## RARS1 (Arginine--tRNA ligase, cytoplasmic) in Bos taurus [A7YW98]

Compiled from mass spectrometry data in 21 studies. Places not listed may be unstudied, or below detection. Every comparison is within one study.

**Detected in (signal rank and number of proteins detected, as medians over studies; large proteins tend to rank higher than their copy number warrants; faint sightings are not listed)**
- granulosa cells — rank 210 of 4100 (1 study)
- rumen epithelium — rank 200 of 3000 (1 study)
- MDBK cells — rank 280 of 3100 (1 study)
- oocytes — rank 160 of 840 (1 study)
- MDBK cells (Bos taurus with Caprine alphaherpesvirus 1) — rank 320 of 3100 (1 study)
- submandibular gland — rank 370 of 3100 (1 study)
- 8-12 cell embryo — rank 300 of 1600 (1 study)
- endometrial epithelial cells — rank 350 of 1700 (1 study)
- kidney — rank 650 of 5200 (1 study)
- 4-6 cell embryo — rank 370 of 1600 (1 study)
- arcuate nucleus — rank 600 of 4300 (1 study)
- embryo — rank 400 of 1700 (1 study)
- blastocyst — rank 500 of 2200 (2 studies, 390 to 610)
- anterior pituitary — rank 700 of 3800 (1 study)
- testis — rank 870 of 4400 (1 study)
- corpus luteum — rank 570 of 1700 (1 study)
- myoblasts — rank 1100 of 4800 (1 study)
- cumulus cells — rank 740 of 2100 (1 study)
- skeletal muscle — rank 650 of 940 (1 study)
- milk somatic cells — rank 1000 of 1500 (1 study)

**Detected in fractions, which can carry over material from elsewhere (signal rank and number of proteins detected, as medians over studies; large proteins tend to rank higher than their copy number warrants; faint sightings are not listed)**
- uterine fluid, extracellular vesicles — rank 130 of 1200 (1 study)
- BL20 cells, extracellular vesicles (Bos taurus with Theileria annulata) — rank 180 of 810 (1 study)

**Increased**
- heat inactivation after EV depletion vs no heat inactivation [small extracellular vesicles isolated by ultracentrifugation from foetal bovine serum]: 2.1× (n=3)
- heat inactivation after EV depletion vs heat inactivation before EV depletion [small extracellular vesicles isolated by ultracentrifugation from foetal bovine serum]: 2.4× (n=3)

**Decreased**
- conventional differentiation medium vs undifferentiated myoblasts in myoblast medium [primary bovine myoblast lines derived from skeletal muscle and expanded in culture]: 1.4× (n=2)